== Rpl10 Large ribosomal subunit protein uL16 in Mus musculus (entries 1 to 172 of 344) ==

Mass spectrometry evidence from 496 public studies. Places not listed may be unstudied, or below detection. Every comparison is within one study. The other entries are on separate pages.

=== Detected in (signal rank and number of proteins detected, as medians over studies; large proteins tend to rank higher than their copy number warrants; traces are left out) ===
- pluripotent stem cells | #59 of 7000 (1 study)
- Th2 cells | #68 of 7100 (1 study)
- mIMCD3 cells | #83 of 5400 (1 study)
- MEF cells | #89 of 5100 (1 study)
- mast cells | #100 of 6600 (1 study)
- KP-1 cells | #83 of 3600 (1 study)
- small cell lung cancer cells | #110 of 5700 (1 study)
- leukemia stem cells | #130 of 6100 (2 studies, 76 to 180)
- Paneth cells (Mus musculus with Salmonella enterica) | #120 of 4600 (1 study)
- J774A.1 cells (Mus musculus with Mycobacterium smegmatis) | #36 of 430 (1 study)
- J774A.1 cells | #100 of 3200 (2 studies, 27 to 180)
- pancreatic cancer organoids | #130 of 5100 (1 study)
- Paneth cells | #130 of 4600 (1 study)
- pancreas | #160 of 7000 (3 studies, 120 to 240)
- embryonic fibroblasts | #150 of 5500 (15 studies, middle half 130 to 260)
- spinal cord macrophages | #190 of 8400 (1 study)
- cytotoxic T cells | #180 of 6800 (3 studies, 150 to 190)
- tenocytes | #190 of 6200 (1 study)
- BMA3.1A7 cells | #180 of 5500 (1 study)
- C2C12 cells | #210 of 7200 (1 study)
- RAW264.7 cells | #170 of 5100 (4 studies, 110 to 1800)
- CD8+ T cells | #200 of 6700 (8 studies, middle half 150 to 260)
- neuroblastoma tumor | #230 of 8200 (2 studies, 220 to 230)
- bone marrow | #200 of 6200 (3 studies, 200 to 280)
- T-cell blasts | #160 of 4100 (1 study)
- Y1 cells | #150 of 3400 (1 study)
- intestinal crypts | #160 of 4100 (1 study)
- γδT17 cells | #210 of 6100 (1 study)
- LSK hematopoietic stem and progenitor cells | #110 of 1500 (1 study)
- primary neurons | #260 of 9200 (1 study)
- Hepa 1-6 cells | #220 of 6100 (2 studies, 200 to 240)
- immortalized bone marrow-derived macrophages | #190 of 4400 (3 studies, 110 to 340)
- lineage-negative bone marrow cells | #180 of 4000 (1 study)
- CGR8 cells | #230 of 6000 (1 study)
- pancreatic epithelial cells | #220 of 5400 (1 study)
- KPK cells | #180 of 3700 (1 study)
- bone marrow inflammatory monocytes | #250 of 6700 (1 study)
- Th17 cells | #210 of 4600 (2 studies, 150 to 270)
- gonadal white adipocytes | #280 of 7600 (1 study)
- gastruloids | #230 of 5000 (1 study)
- N9 microglia | #260 of 6300 (1 study)
- embryonic stem cells | #230 of 4900 (26 studies, middle half 140 to 310)
- BV-2 cells | #260 of 6100 (2 studies)
- spleen | #290 of 7500 (9 studies, middle half 220 to 450)
- prostate | #180 of 3100 (2 studies, 180 to 190)
- IMG microglial cells | #300 of 7700 (2 studies, 250 to 340)
- NIH-3T3 cells | #260 of 5700 (5 studies, 100 to 290)
- hepatoma cells | #320 of 8600 (1 study)
- stomach | #300 of 7700 (3 studies, 170 to 640)
- spermatocytes | #290 of 7000 (1 study)
- activated B cells | #310 of 7800 (2 studies, 260 to 350)
- skin | #190 of 2700 (3 studies, 120 to 450)
- GT1-7 cells | #230 of 3700 (1 study)
- pancreatic cancer cells | #320 of 7100 (1 study)
- CLU177 cells | #250 of 4100 (1 study)
- ML-1 cells | #330 of 7000 (1 study)
- kidney glomerulus | #380 of 8800 (1 study)
- muscle stem cells | #320 of 5900 (2 studies, 96 to 540)
- submandibular gland | #260 of 3900 (1 study)
- hippocampal neurons | #390 of 8000 (1 study)
- NSC-34 cells | #350 of 6300 (1 study)
- thymus | #400 of 7900 (2 studies, 140 to 660)
- calvaria | #310 of 4600 (1 study)
- muscle satellite cells | #240 of 2700 (1 study)
- intestinal epithelial cells | #400 of 7300 (1 study)
- Pfa1 embryonic fibroblasts | #210 of 1900 (1 study)
- T cells | #320 of 4500 (2 studies, 120 to 530)
- neural progenitor cells | #310 of 4000 (2 studies, 120 to 500)
- paw skin | #400 of 6900 (2 studies, 330 to 480)
- lens | #270 of 3100 (2 studies, 240 to 310)
- cardiac endothelial cells | #230 of 2100 (1 study)
- pancreatic islets | #430 of 7200 (4 studies, 63 to 1200)
- glomerulus | #370 of 5200 (4 studies, 59 to 1400)
- Neuro-2a cells | #430 of 6900 (3 studies, 160 to 830)
- MH22a cells | #420 of 6300 (1 study)
- forebrain excitatory neurons | #370 of 4700 (1 study)
- ileum | #190 of 1100 (1 study)
- thoracic aorta | #500 of 7900 (1 study)
- dorsal root ganglion | #510 of 7900 (3 studies, 150 to 800)
- B cells | #490 of 7000 (2 studies, 300 to 680)
- intestine | #520 of 7600 (3 studies, 410 to 790)
- macrophages | #440 of 5500 (2 studies, 270 to 610)
- immortalized macrophages | #420 of 4900 (1 study)
- cortical GFP-negative cells | #380 of 3900 (2 studies, 290 to 470)
- cortical astrocytes | #490 of 6500 (1 study)
- bone marrow-derived macrophages | #480 of 6100 (9 studies, middle half 320 to 580)
- pulmonary artery smooth muscle cells | #290 of 2200 (1 study)
- reticulocytes | #280 of 2000 (1 study)
- granulosa cells | #360 of 3200 (1 study)
- colon epithelial cells | #530 of 6800 (3 studies, 510 to 980)
- oocytes | #390 of 3600 (5 studies, 230 to 770)
- cortical neurons | #470 of 5200 (4 studies, 290 to 1200)
- ovary | #550 of 6900 (2 studies, 490 to 610)
- kidney tubules | #520 of 6100 (2 studies, 430 to 600)
- sublingual gland | #420 of 3900 (1 study)
- lens fiber cells | #340 of 2300 (1 study)
- embryo head | #610 of 7400 (1 study)
- ileum (Mus musculus with Schistosoma mansoni) | #230 of 1100 (1 study)
- cerebellum | #570 of 6000 (7 studies, 250 to 1600)
- large intestine | #630 of 7300 (1 study)
- liver | #520 of 4800 (66 studies, middle half 380 to 750)
- small intestine | #580 of 6000 (2 studies, 200 to 970)
- alveolar type 2 cells | #470 of 3700 (1 study)
- spermatogonia | #590 of 5900 (2 studies, 230 to 950)
- round spermatids | #610 of 6100 (2 studies, 410 to 810)
- MC3T3 cells | #170 of 480 (1 study)
- pelvis | #610 of 6100 (1 study)
- lung adenocarcinoma cells | #590 of 5500 (1 study)
- gastric epithelial cells | #530 of 4400 (1 study)
- jejunum | #590 of 5400 (3 studies, 110 to 1200)
- lung | #680 of 6600 (11 studies, middle half 490 to 1000)
- colon (Mus musculus with Citrobacter rodentium) | #590 of 4700 (1 study)
- brain endothelial cells | #640 of 5200 (2 studies, 500 to 780)
- intestinal organoids | #650 of 5300 (2 studies, 180 to 1100)
- femur | #700 of 6200 (1 study)
- neural stem cells | #650 of 5200 (2 studies, 310 to 980)
- adipose tissue | #730 of 6500 (1 study)
- B16-F10 cells | #780 of 7400 (1 study)
- MIN6 cells | #860 of 8300 (1 study)
- left ventricle | #650 of 4800 (3 studies, 510 to 840)
- naive CD4+ T cells | #450 of 2300 (2 studies, 230 to 680)
- monocytic MDSCs | #410 of 1900 (1 study)
- colon | #660 of 4800 (7 studies, 290 to 840)
- cerebral cortex | #670 of 5000 (6 studies, 320 to 1900)
- extensor digitorum longus muscle | #550 of 3400 (2 studies, 510 to 600)
- cortical thymic epithelial cells | #520 of 2900 (1 study)
- forearm bone | #800 of 6400 (1 study)
- cultured hippocampal neurons | #680 of 4400 (1 study)
- blood myeloid cells | #830 of 6000 (1 study)
- muscle-tendon junction | #620 of 3400 (1 study)
- plantaris muscle | #190 of 300 (1 study)
- tibialis anterior muscle | #510 of 2000 (3 studies, 180 to 880)
- small intestine epithelium | #740 of 4200 (2 studies, 230 to 1300)
- kidney | #870 of 5800 (16 studies, middle half 490 to 1100)
- skeletal muscle | #670 of 3300 (13 studies, middle half 570 to 980)
- hepatocellular carcinoma tumor | #400 of 1100 (1 study)
- subcutaneous white adipose tissue | #940 of 6100 (3 studies, 880 to 1300)
- colon epithelium (Mus musculus with Citrobacter rodentium) | #970 of 6300 (1 study)
- spinal cord | #890 of 5300 (2 studies, 430 to 1400)
- right ventricle | #730 of 3500 (2 studies, 620 to 840)
- cardiomyocytes | #780 of 3900 (2 studies, 680 to 880)
- blastocyst | #830 of 4400 (3 studies, 240 to 920)
- microglia | #960 of 6000 (7 studies, 360 to 3300)
- soleus muscle | #810 of 4200 (3 studies, 550 to 820)
- retina | #840 of 4500 (10 studies, middle half 700 to 1000)
- kidney (Mus musculus with Mouse kidney parvovirus) | #590 of 2100 (1 study)
- full-grown oocytes | #770 of 3400 (1 study)
- striatum | #1100 of 7200 (4 studies, 250 to 2100)
- gonadal adipose tissue | #1100 of 6400 (1 study)
- heart | #910 of 4400 (16 studies, middle half 710 to 1100)
- brown adipose tissue | #1000 of 5300 (6 studies, 560 to 1400)
- gastrocnemius muscle | #810 of 3400 (5 studies, 180 to 980)
- flexor digitorum brevis muscle | #580 of 1700 (1 study)
- colon crypt stem cells | #580 of 1600 (1 study)
- frontal cortex | #1100 of 5400 (2 studies, 210 to 1900)
- brain | #1100 of 5800 (23 studies, middle half 740 to 1500)
- primary hepatocytes | #1000 of 4900 (2 studies, 520 to 1600)
- brainstem | #1100 of 5000 (2 studies, 410 to 1700)
- olfactory bulb | #1000 of 4800 (2 studies, 220 to 1900)
- hepatocytes | #950 of 3900 (5 studies, 170 to 2700)
- cecal submucosal edema | #680 of 2100 (1 study)
- muscle | #900 of 3500 (1 study)
- colon absorptive progenitor cells | #620 of 1600 (1 study)
- aorta | #990 of 4000 (4 studies, 760 to 2000)
- hypothalamus | #1300 of 6700 (4 studies, 1000 to 2000)
- cone photoreceptors | #530 of 1100 (1 study)
- hippocampus | #1100 of 4900 (22 studies, middle half 790 to 1400)
- testis | #1200 of 5900 (7 studies, 240 to 2700)
- quadriceps muscle | #1100 of 4200 (2 studies, 820 to 1300)
- hippocampal graft (Homo sapiens with Mus musculus) | #1400 of 7600 (1 study)
- saliva | #860 of 2700 (1 study)
- C2C12 myotubes | #1200 of 5400 (2 studies, 430 to 2000)